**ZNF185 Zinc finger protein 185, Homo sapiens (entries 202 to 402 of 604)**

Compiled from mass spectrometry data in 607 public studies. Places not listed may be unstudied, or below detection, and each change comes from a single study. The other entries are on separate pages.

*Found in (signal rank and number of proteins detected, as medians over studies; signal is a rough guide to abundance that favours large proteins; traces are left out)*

- SCaBER cells	#2200 of 5400 (1 study)
- A549-hACE2 cells (Homo sapiens with Severe acute respiratory syndrome coronavirus 2)	#2400 of 6700 (1 study)
- mammary epithelial and breast cancer cell lines	#2000 of 4300 (1 study)
- OVCAR-3 cells	#2600 of 7300 (3 studies, 1200 to 3900)
- HGEK-16 gingival keratinocytes (Homo sapiens with Aggregatibacter aphrophilus)	#1700 of 3300 (1 study)
- LPS141 cells	#2400 of 6600 (1 study)
- HGEK-16 gingival keratinocytes	#1700 of 3100 (1 study)
- OVSAHO cells	#2100 of 5000 (1 study)
- PANC-1 cells	#2600 of 7200 (4 studies, 1500 to 5700)
- pancreatic ductal adenocarcinoma xenograft (Homo sapiens with Mus musculus)	#1600 of 2800 (1 study)
- embryonic stem cells	#2900 of 9000 (3 studies, 2700 to 4500)
- HT-1080 cells	#2500 of 6600 (2 studies, 2400 to 2600)
- liver sinusoidal endothelial cells	#2500 of 6800 (1 study)
- A549 cells (Homo sapiens with Influenza A virus)	#2900 of 8600 (3 studies, 1600 to 4600)
- dermal microvascular endothelial cells	#2500 of 6700 (2 studies, 2200 to 2900)
- ovarian tumor	#2700 of 7300 (3 studies, 1200 to 3600)
- A549-hACE2 cells	#2600 of 6700 (1 study)
- lung	#2200 of 4700 (7 studies, 1600 to 2900)
- breast tumor	#2100 of 4600 (5 studies, 1300 to 3700)
- cardiac fibroblasts	#1800 of 3200 (2 studies, 1200 to 2400)
- granulosa cells	#2300 of 5200 (2 studies, 2200 to 2400)
- dermal fibroblasts	#2200 of 4900 (2 studies, 1800 to 2700)
- MDA-MB-415 cells	#2000 of 4000 (1 study)
- CHLA-266 cells	#1700 of 2700 (1 study)
- small airway	#1600 of 2600 (1 study)
- COR-L24 cells	#2900 of 8500 (1 study)
- A431/CCKBR cells	#1900 of 3500 (1 study)
- fibroblastic foci	#1700 of 2700 (1 study)
- umbilical vein endothelial cells	#2300 of 5400 (5 studies, 800 to 3300)
- iPSC-derived cardiac cells	#2700 of 6800 (1 study)
- colon organoids	#2200 of 4800 (2 studies, 1100 to 3400)
- T47D cells	#2500 of 5700 (4 studies, 870 to 3800)
- LS180 cells	#3400 of 11000 (1 study)
- tumor interstitial fluid	#1600 of 2200 (1 study)
- BeWo b30 cells	#2100 of 4000 (1 study)
- blood outgrowth endothelial cells	#3000 of 8300 (1 study)
- adipose tissue mast cells	#1800 of 3000 (1 study)
- colorectal adenoma	#2600 of 6300 (2 studies, 1900 to 3400)
- NCI-H1975 cells	#2500 of 5500 (2 studies, 990 to 3900)
- Hs 766T cells	#1800 of 2700 (1 study)
- Caco-2 cells	#2900 of 7400 (1 study)
- MV4-11 cells	#2800 of 6700 (5 studies, 1600 to 3400)
- cardiac organoids	#2500 of 5200 (2 studies, 1500 to 3500)
- HCT116 cells	#2600 of 6000 (21 studies, middle half 1900 to 3100)
- HGEK-16 gingival keratinocytes (Homo sapiens with Aggregatibacter actinomycetemcomitans)	#2000 of 3300 (1 study)
- epithelial cells	#1800 of 2900 (1 study)
- SW620 cells	#3100 of 7900 (1 study)
- iPS cells	#2300 of 4300 (1 study)
- skin fibroblasts	#2300 of 4300 (4 studies, 2000 to 2400)
- leukemic stem/progenitor cells	#3100 of 7800 (1 study)
- myoblasts (Homo sapiens with Zika virus)	#2000 of 3300 (1 study)
- bronchoalveolar lavage fluid	#2000 of 3300 (2 studies, 920 to 3100)
- midbrain organoids	#2800 of 6300 (1 study)
- BT-549 cells	#2500 of 4800 (1 study)
- enteroids	#2800 of 6300 (1 study)
- thyroid gland	#2300 of 4100 (2 studies, 2000 to 2600)
- melanoma tumor	#1900 of 2700 (1 study)
- Caco-2 cells (Homo sapiens with Severe acute respiratory syndrome coronavirus 2)	#3100 of 7400 (1 study)
- iPSC-derived cardiomyocytes	#2900 of 6300 (4 studies, 1500 to 3700)
- myoblasts	#2100 of 3400 (1 study)
- choroid plexus organoids	#2900 of 6300 (1 study)
- Huh7 cells	#3100 of 7200 (3 studies, 2800 to 7000)
- LS1034 cells	#3300 of 7900 (1 study)
- HT-29 cells	#3400 of 8300 (4 studies, 1600 to 4200)
- pancreatic tumor epithelium	#2100 of 3200 (1 study)
- cancer cell lines	#3000 of 6600 (1 study)
- colon goblet cells	#3100 of 6800 (1 study)
- DLD-1 cells	#3000 of 6400 (4 studies, 1100 to 4100)
- proximal tubular epithelial cells	#3000 of 6400 (1 study)
- KURAMOCHI cells	#2700 of 5100 (1 study)
- RC-K8 cells	#3400 of 7800 (1 study)
- HFFF-TERT fibroblasts (Homo sapiens with Human betaherpesvirus 5)	#3400 of 7800 (1 study)
- iPSC-derived midbrain progenitor cells	#3200 of 6700 (1 study)
- pancreatic duct-like organoids	#2700 of 5000 (2 studies, 2100 to 3300)
- pluripotent stem cell-derived neurons	#2500 of 4100 (1 study)
- lentoid bodies	#3700 of 8700 (1 study)
- A549 cells (Homo sapiens with Human adenovirus C serotype 5)	#3000 of 5600 (1 study)
- lung microvascular endothelial cells	#2700 of 4600 (1 study)
- OECM-1 cells	#3300 of 6700 (1 study)
- pancreatic tumor	#3600 of 8200 (2 studies, 2400 to 4900)
- TIG-3 cells	#3300 of 6700 (1 study)
- neural stem cells	#3700 of 8400 (2 studies, 3100 to 4300)
- U937 cells	#2800 of 4700 (2 studies, 2000 to 3500)
- blood neutrophils	#2700 of 4400 (2 studies, 2400 to 3000)
- carotid atherosclerotic plaque	#2700 of 4400 (1 study)
- HLE-B3 cells	#2800 of 4600 (1 study)
- HAP1 cells	#3700 of 7900 (4 studies, 3200 to 4600)
- pancreatic islets	#2900 of 4700 (3 studies, 2300 to 4100)
- GAMG cells	#3500 of 7000 (2 studies, 3200 to 3800)
- pancreatic stellate cells	#2700 of 4200 (1 study)
- trophoblast stem cells	#2800 of 4400 (1 study)
- IGROV1 cells	#3000 of 5200 (1 study)
- urinary bladder	#2900 of 4600 (1 study)
- astrocytes (Homo sapiens with Human immunodeficiency virus 1 with Severe acute respiratory syndrome coronavirus 2)	#3200 of 5600 (1 study)
- astrocytes (Homo sapiens with Severe acute respiratory syndrome coronavirus 2)	#3200 of 5600 (1 study)
- AML cells	#3200 of 5700 (3 studies, 1400 to 3500)
- prostate cancer cells	#4000 of 8400 (2 studies, 2000 to 5900)
- NIH:OVCAR-3 cells	#3100 of 4900 (1 study)
- EGI-1 cells	#3300 of 5800 (1 study)
- AML blasts	#3300 of 5800 (2 studies, 2400 to 4300)
- acute myeloid leukemia cells	#2900 of 4300 (1 study)
- coronary artery smooth muscle cells	#2800 of 4000 (1 study)
- germinal vesicle oocytes	#3400 of 6000 (1 study)
- cerebral organoids	#3900 of 7500 (3 studies, 2600 to 5000)
- colon	#3300 of 5600 (2 studies, 2200 to 4500)
- LM3 cells	#3300 of 5300 (1 study)
- jejunal enteroids	#3700 of 6700 (1 study)
- 22Rv1 cells	#3200 of 5000 (2 studies, 3100 to 3300)
- transplanted colon organoids	#3100 of 4700 (1 study)
- neutrophils	#3200 of 5000 (1 study)
- intestinal epithelial cell monolayers	#3400 of 5500 (1 study)
- pancreatic neuroendocrine neoplasm	#3800 of 7000 (1 study)
- mobilized peripheral blood CD34+ cells	#4200 of 8300 (1 study)
- MOLM-13 cells	#4000 of 7600 (2 studies, 3300 to 4800)
- MIA PaCa-2 cells	#3400 of 5300 (2 studies, 1400 to 5400)
- DAOY cells	#3900 of 7000 (1 study)
- OCI-AML2 cells	#3400 of 5200 (2 studies, 3000 to 3800)
- synovial membrane	#3900 of 7000 (1 study)
- exocrine pancreas	#3900 of 6700 (1 study)
- cancer-associated fibroblasts	#3800 of 6400 (1 study)
- HEK293 cells	#4300 of 8200 (2 studies, 3400 to 5200)
- peripheral blood leukemia cells	#3600 of 5700 (2 studies, 3500 to 3700)
- colorectal tumor	#4800 of 10000 (1 study)
- colon cancer cells	#3800 of 6100 (1 study)
- PSN1 cells	#4600 of 8900 (1 study)
- prostate cancer organoids	#4200 of 7100 (1 study)
- articular chondrocytes	#4300 of 7200 (1 study)
- NALM-6 cells	#4500 of 8100 (1 study)
- iPSC-derived astrocytes	#4200 of 6900 (3 studies, 3200 to 4600)
- monocyte-derived macrophages	#3800 of 5800 (3 studies, 3700 to 3900)
- OV231 cells	#4400 of 7200 (1 study)
- induced pluripotent stem cells	#4600 of 7700 (7 studies, 2700 to 5400)
- A549-ACE2 cells (Homo sapiens with Severe acute respiratory syndrome coronavirus 2)	#4200 of 6300 (1 study)
- adrenal gland	#4400 of 6900 (2 studies, 4200 to 4700)
- QBI-293 cells	#4500 of 7000 (1 study)
- A549-ACE2 cells	#4300 of 6300 (1 study)
- 1321N1 cells	#5700 of 11000 (1 study)
- HEK293T cells	#4600 of 6700 (2 studies, 4000 to 5200)
- iPSC-derived dopaminergic neurons	#5400 of 8800 (1 study)
- OV81.2 cells	#4900 of 7200 (1 study)
- HepG2 cells	#5500 of 8900 (2 studies, 5500 to 5600)
- SH-SY5Y cells	#5500 of 8700 (7 studies, 2300 to 6700)
- IMR-90 cells	#5100 of 7500 (1 study)
- NCI-H660 cells	#5800 of 9500 (1 study)
- A375 cells	#5800 of 9000 (1 study)
- SW1463 cells	#5700 of 8600 (1 study)
- Merkel cell carcinoma xenograft tumor (Homo sapiens with Mus musculus)	#6500 of 11000 (1 study)
- SK-MEL-28 cells	#6700 of 11000 (1 study)
- trophectoderm-like cells	#6000 of 8600 (1 study)

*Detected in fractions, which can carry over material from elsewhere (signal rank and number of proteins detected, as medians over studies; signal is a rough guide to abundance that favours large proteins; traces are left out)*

- MDA-MB-231 cells, nucleus	#280 of 4600 (1 study)
- PC-3 cells, membranes	#300 of 4600 (1 study)
- keratinocytes, integrin adhesion complexes	#180 of 1500 (1 study)
- iPSC-derived cardiac fibroblast matrix, decellularized extracellular matrix	#660 of 5700 (1 study)
- colorectal cancer cell lines, culture medium	#600 of 4100 (1 study)
- HBEC34-KT cells, culture medium	#710 of 5000 (1 study)
- BxPC-3 cells, culture medium	#580 of 2600 (1 study)
- U2OS cells, microtubule-enriched residue	#620 of 2800 (1 study)
- MDA-MB-231 cells, membranes	#870 of 4300 (1 study)
- PANC-1 cells, extracellular vesicles	#670 of 2500 (1 study)
- MDA-MB-231 cells, culture medium	#790 of 3000 (1 study)
- MCF7 cells, extracellular vesicles	#760 of 2600 (1 study)
- pancreatic cancer cell lines, cell surface	#980 of 3600 (1 study)
- MDA-MB-231 cells, cytosol	#1100 of 4200 (1 study)
- nasal epithelial cells, mucus	#1100 of 4000 (1 study)
- cancer-associated fibroblasts, culture medium	#1100 of 4100 (1 study)
- engineered vascular tissue, ECM-enriched extract (guanidine)	#2100 of 7800 (1 study)

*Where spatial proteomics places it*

- nucleus (UniProt gives cytoplasm and cytoskeleton)	NCI-H1568 cells, NCI-H1975 cells, NCI-H2009 cells, NCI-H727 cells
- mitochondrion (UniProt gives cytoplasm and cytoskeleton)	U2OS cells, A549 cells
- nucleosol (UniProt gives cytoplasm and cytoskeleton)	HCC827 cells, MCF7 cells, NCI-H322 cells

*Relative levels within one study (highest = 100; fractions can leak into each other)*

- biliary tract cancer cell lines 100, thyroid cancer cells 51, pancreas cancer cell lines 36, breast cancer cell lines 33, down to soft tissue cancer cell lines 5
- MCF7 cells 100, HCC1187 cells 88, HCC1954 cells 71, HCC70 cells 68, down to BT-549 cells 27
- BT-20 cells 100, MCF7 cells 96, SUM149PT cells 86, T47D cells 62, down to MDA-MB-157 cells 27
- HCC1937 cells 100, MDA-MB-468 cells 93, MDA-MB-231 cells 68, SUM185PE cells 58, down to HCC2157 cells 13
- liver sinusoidal endothelial cells 100, Kupffer cells 20, hepatic stellate cells 7
- foreskin fibroblasts 100, embryoid bodies 92, induced pluripotent stem cells 25
- HT-29 cells 100, induced pluripotent stem cells 28, RKO cells 16
- embryoid bodies 100, foreskin fibroblasts 93, embryonic stem cells 52
- embryoid bodies 100, foreskin fibroblasts 67, embryonic stem cells 39
- ECRF24 cells 100, Caki-2 cells 3
- MV4-11 cells 100, MM1 cells 85, MOLM-13 cells 54, OCI-AML2 cells 39, down to U-937 cells 12
- SU.86.86 cells 100, KYSE-270 cells 53, COR-L24 cells 42
- HUVEC 100, induced pluripotent stem cells 18, iPSC-derived endothelial cells 13
- CAL-33 cells 100, SK-N-AS cells 17, HEK293T cells 9, Jurkat cells 3
- U2OS cells 100, RPE1 cells 72, HCT116 cells 37, HEK293T cells 8
- PH5CH hepatocytes 100, SNU-182 cells 15, SNU-387 cells 11, HuH-6 cells 7, down to HLF cells 1
- MCF7 cells 100, A431 cells 94, SK-MEL-147 cells 85, LPS141 cells 65, down to Jurkat cells 4
- colorectal cancer cell lines culture medium 100, cancer-associated fibroblasts culture medium 48, lung cancer cell lines culture medium 33, pancreatic cancer cell lines culture medium 32
- SW1990 cells 100, Panc 10.05 cells 27, HPAC cells 12, PANC-1 cells 5, down to AsPC-1 cells 1
- U2OS cells 100, A549 cells 93, MCF7 cells 65, GAMG cells 29, down to HEK293 cells 1
- PH5CM-LTb1 cells 100, PH5CH-LTm cells 68, PH5CH cells 57, SNU-182 cells 9, down to HLF cells 1
- NCI-H1975 cells culture medium 100, NCI-H1437 cells culture medium 32, NCI-H23 cells culture medium 22
- CaOV3 cells 100, ES-2 cells 84, JHOC-5 cells 78, SK-OV-3 cells 60, down to NIH:OVCAR-3 cells 29
- fractions of neural stem cells: nucleus 100, whole 35, cytosol 23
- MDA-MB-231 cells 100, MCF10A cells 42, BT-549 cells 2

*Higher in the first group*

- primary human brain astrocytes cultured from healthy cortical tissue | SARS-CoV-2 infection vs mock | 1.4-fold (n=3)
- primary human brain astrocytes cultured from healthy cortical tissue | HIV-1 and SARS-CoV-2 co-infection vs mock | 1.4-fold (n=3)
- extracellular vesicles released by primary human brain microvascular endothelial cells grown in culture | 50 µM morphine (24 h) vs untreated | 2.6-fold (n=3)
- embryoid bodies differentiated from human hi12 iPSCs vs human hi12 induced pluripotent stem cells | embryoid bodies vs iPSCs | 3.6-fold (n=3)
- embryoid bodies differentiated from human H9 embryonic stem cells vs human H9 embryonic stem cells | embryoid body differentiation vs undifferentiated stem cells | 1.9-fold (n=3)
- embryoid bodies differentiated from human HS980 embryonic stem cells vs human HS980 embryonic stem cells | embryoid body differentiation vs undifferentiated stem cells | 2.5-fold (n=3)
- microdissected parenchymal regions of pancreas from pancreatic ductal adenocarcinoma patients | neoplastic parenchyma vs histologically healthy acinar parenchyma | 3.5-fold (n=9)